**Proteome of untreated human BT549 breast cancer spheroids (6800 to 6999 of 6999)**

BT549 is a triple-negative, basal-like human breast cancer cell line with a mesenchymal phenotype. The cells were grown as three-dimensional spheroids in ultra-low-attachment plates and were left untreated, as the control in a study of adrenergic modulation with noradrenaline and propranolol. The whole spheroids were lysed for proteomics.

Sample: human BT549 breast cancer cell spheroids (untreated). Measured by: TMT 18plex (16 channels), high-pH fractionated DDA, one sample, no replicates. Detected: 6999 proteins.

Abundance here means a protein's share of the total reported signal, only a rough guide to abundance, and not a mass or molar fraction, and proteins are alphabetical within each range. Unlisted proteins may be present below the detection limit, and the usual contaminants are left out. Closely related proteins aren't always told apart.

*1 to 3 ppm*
gene name,protein
AASDH,Beta-alanine-activating enzyme
ACVR1B,Activin receptor type-1B
ALKBH8,tRNA (carboxymethyluridine(34)-5-O)-methyltransferase ALKBH8
ALMS1,Centrosome-associated protein ALMS1
ASXL2,Putative Polycomb group protein ASXL2
CCDC149,Coiled-coil domain-containing protein 149
CCDC92,Coiled-coil domain-containing protein 92
CCP110,Centriolar coiled-coil protein of 110 kDa
CRPPA,D-ribitol-5-phosphate cytidylyltransferase
CXXC5,CXXC-type zinc finger protein 5
DLG4,Disks large homolog 4
DOCK2,Dedicator of cytokinesis protein 2
DUSP22,Dual specificity protein phosphatase 22
EEIG1,Early estrogen-induced gene 1 protein
EIF2AK3,Eukaryotic translation initiation factor 2-alpha kinase 3
EPHA5,Ephrin type-A receptor 5
ERBB3,Receptor tyrosine-protein kinase erbB-3
FARP2,"FERM, ARHGEF and pleckstrin domain-containing protein 2"
FASTKD1,"FAST kinase domain-containing protein 1, mitochondrial"
FNIP1,Folliculin-interacting protein 1
GTF2H1,General transcription factor IIH subunit 1
LYSMD3,LysM and putative peptidoglycan-binding domain-containing protein 3
MAST1,Microtubule-associated serine/threonine-protein kinase 1
MCOLN3,Mucolipin-3
MIGA2,Mitoguardin 2
MLXIPL,Carbohydrate-responsive element-binding protein
MMADHC,Cobalamin trafficking protein CblD
NSUN6,tRNA (cytosine(72)-C(5))-methyltransferase NSUN6
PDZRN3,E3 ubiquitin-protein ligase PDZRN3
PHLDB3,Pleckstrin homology-like domain family B member 3
PMAIP1,Phorbol-12-myristate-13-acetate-induced protein 1
PRKAA2,5'-AMP-activated protein kinase catalytic subunit alpha-2
PRKCZ,Protein kinase C zeta type
PRR14L,Protein PRR14L
PRRT3,Proline-rich transmembrane protein 3
RAB15,Ras-related protein Rab-15
RBM23,Probable RNA-binding protein 23
REPS2,RalBP1-associated Eps domain-containing protein 2
REST,RE1-silencing transcription factor
RHOBTB1,Rho-related BTB domain-containing protein 1
RMND5A,E3 ubiquitin-protein transferase RMND5A
RSL24D1,Probable ribosome biogenesis protein RLP24
SASS6,Spindle assembly abnormal protein 6 homolog
SBNO2,Protein strawberry notch homolog 2
SGK3,Serine/threonine-protein kinase Sgk3
SHKBP1,SH3KBP1-binding protein 1
SSH1,Protein phosphatase Slingshot homolog 1
SYT15,Synaptotagmin-15
TMEM41B,Transmembrane protein 41B
TMOD2,Tropomodulin-2
TNIK,TRAF2 and NCK-interacting protein kinase
TRAF3IP2,E3 ubiquitin ligase TRAF3IP2
TRIM2,Tripartite motif-containing protein 2
TRIM44,Tripartite motif-containing protein 44
TRIM62,E3 ubiquitin-protein ligase TRIM62
TUBG2,Tubulin gamma-2 chain
USP40,Ubiquitin carboxyl-terminal hydrolase 40
ZNF143,Zinc finger protein 143
ZNF644,Zinc finger protein 644
ZNF701,Zinc finger protein 701
ZNF718,Zinc finger protein 718
ZWILCH,Protein zwilch homolog

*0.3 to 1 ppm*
gene name,protein name
ABCC6,ATP-binding cassette sub-family C member 6
ACTR3B,Actin-related protein 3B
AFF3,AF4/FMR2 family member 3
ANGPT1,Angiopoietin-1
ANK2,Ankyrin-2
ANKRD26,Ankyrin repeat domain-containing protein 26
ANO8,Anoctamin-8
AP1S3,AP-1 complex subunit sigma-3
APBA2,Amyloid-beta A4 precursor protein-binding family A member 2
ARMCX5,Armadillo repeat-containing X-linked protein 5
ASB1,Ankyrin repeat and SOCS box protein 1
BCL6,B-cell lymphoma 6 protein
BCL7A,B-cell CLL/lymphoma 7 protein family member A
BET1L,BET1-like protein
BICD1,Protein bicaudal D homolog 1
BLTP3B,Bridge-like lipid transfer protein family member 3B
CABLES1,CDK5 and ABL1 enzyme substrate 1
CNKSR1,Connector enhancer of kinase suppressor of ras 1
COBL,Protein cordon-bleu
COL6A3,Collagen alpha-3(VI) chain
CPS1,"Carbamoyl-phosphate synthase [ammonia], mitochondrial"
CST1,Cystatin-SN
DET1,DET1 homolog
DIS3L,DIS3-like exonuclease 1
DNAJC4,DnaJ homolog subfamily C member 4
DOCK8,Dedicator of cytokinesis protein 8
DOK1,Docking protein 1
EEIG2,EEIG family member 2
EZH1,Histone-lysine N-methyltransferase EZH1
FAM110A,Protein FAM110A
FAM219B,Protein FAM219B
FANCG,Fanconi anemia group G protein
FCHSD2,F-BAR and double SH3 domains protein 2
FRS2,Fibroblast growth factor receptor substrate 2
FRY,Protein furry homolog
HLA-F,"HLA class I histocompatibility antigen, alpha chain F"
HOMER2,Homer protein homolog 2
HSP90B2P,Putative endoplasmin-like protein
HSPA1L,Heat shock 70 kDa protein 1-like
ISG20,Interferon-stimulated gene 20 kDa protein
IVL,Involucrin
JAK2,Tyrosine-protein kinase JAK2
KLF4,Krueppel-like factor 4
LARGE1,Xylosyl- and glucuronyltransferase LARGE1
LARP1B,La-related protein 1B
LCMT2,tRNA wybutosine-synthesizing protein 4
LRRCC1,Leucine-rich repeat and coiled-coil domain-containing protein 1
MAP3K3,Mitogen-activated protein kinase kinase kinase 3
MAST4,Microtubule-associated serine/threonine-protein kinase 4
MBTD1,MBT domain-containing protein 1
MEX3B,RNA-binding protein MEX3B
MLLT6,Protein AF-17
MOCS1,Molybdenum cofactor biosynthesis protein 1
MRTFA,Myocardin-related transcription factor A
MTRFR,Mitochondrial translation release factor in rescue
MTUS1,Microtubule-associated tumor suppressor 1
MYO1A,Unconventional myosin-Ia
PCDHB9,Protocadherin beta-9
PIK3R3,Phosphatidylinositol 3-kinase regulatory subunit gamma
PITPNC1,Cytoplasmic phosphatidylinositol transfer protein 1
PPM1L,Protein phosphatase 1L
PRADC1,Protease-associated domain-containing protein 1
PRMT2,Protein arginine N-methyltransferase 2
PRR15,Proline-rich protein 15
PRR36,Proline-rich protein 36
PRTFDC1,Phosphoribosyltransferase domain-containing protein 1
PTPDC1,Protein tyrosine phosphatase domain-containing protein 1
RASSF4,Ras association domain-containing protein 4
RFWD3,E3 ubiquitin-protein ligase RFWD3
RGPD1,RANBP2-like and GRIP domain-containing protein 1
RMDN2,Regulator of microtubule dynamics protein 2
RNF10,E3 ubiquitin-protein ligase RNF10
RNF19B,E3 ubiquitin-protein ligase RNF19B
SATB2,DNA-binding protein SATB2
SETD5,Histone-lysine N-methyltransferase SETD5
SHANK2,SH3 and multiple ankyrin repeat domains protein 2
SHROOM4,Protein Shroom4
SKAP2,Src kinase-associated phosphoprotein 2
SLC26A6,Solute carrier family 26 member 6
SLFN13,Schlafen family member 13
SLITRK6,SLIT and NTRK-like protein 6
SLX4IP,Protein SLX4IP
SNCB,Beta-synuclein
SNTB1,Beta-1-syntrophin
SNX14,Sorting nexin-14
STIL,SCL-interrupting locus protein
STRIP2,Striatin-interacting protein 2
TBC1D8B,TBC1 domain family member 8B
TBL1X,F-box-like/WD repeat-containing protein TBL1X
TEAD2,Transcriptional enhancer factor TEF-4
TFDP1,Transcription factor Dp-1
THAP9,DNA transposase THAP9
TMEM134,Transmembrane protein 134
TMEM62,Transmembrane protein 62
TNRC18,Trinucleotide repeat-containing gene 18 protein
TOR2A,Torsin-2A
TRIM36,E3 ubiquitin-protein ligase TRIM36
TTC14,Tetratricopeptide repeat protein 14
TTC3,E3 ubiquitin-protein ligase TTC3
UBA52,Ubiquitin-ribosomal protein eL40 fusion protein
ULK2,Serine/threonine-protein kinase ULK2
WASHC2C,WASH complex subunit 2C
ZCCHC4,rRNA N(6)-adenosine-methyltransferase ZCCHC4
ZFAND6,AN1-type zinc finger protein 6
ZNF184,Zinc finger protein 184
ZNF189,Zinc finger protein 189
ZNF248,Zinc finger protein 248
ZNF503,Zinc finger protein 503
ZNF7,Zinc finger protein 7
ZNF8,Zinc finger protein 8
ZNF845,Zinc finger protein 845
ZXDC,Zinc finger protein ZXDC

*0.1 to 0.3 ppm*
gene name,protein name
AHCYL2,Adenosylhomocysteinase 3
ALDH1A1,Aldehyde dehydrogenase 1A1
APOL1,Apolipoprotein L1
CCDC106,Coiled-coil domain-containing protein 106
CDH24,Cadherin-24
FBF1,Fas-binding factor 1
FHDC1,FH2 domain-containing protein 1
JUN,Transcription factor Jun
MACC1,Metastasis-associated in colon cancer protein 1
MARK4,MAP/microtubule affinity-regulating kinase 4
MTRF1L,"Peptide chain release factor 1-like, mitochondrial"
N4BP2,NEDD4-binding protein 2
NOTCH1,Neurogenic locus notch homolog protein 1
NSD1,"Histone-lysine N-methyltransferase, H3 lysine-36 specific"
RGPD8,RANBP2-like and GRIP domain-containing protein 8
RHPN1,Rhophilin-1
S1PR5,Sphingosine 1-phosphate receptor 5
TUBA1A,Tubulin alpha-1A chain
VSIG10,V-set and immunoglobulin domain-containing protein 10
VWA5A,von Willebrand factor A domain-containing protein 5A
ZKSCAN4,Zinc finger protein with KRAB and SCAN domains 4
ZNF263,Zinc finger protein 263
ZNF300,Zinc finger protein 300

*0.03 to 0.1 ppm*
gene,name
RBM4B,RNA-binding protein 4B
SH3GL2,Endophilin-A1
TAGLN3,Transgelin-3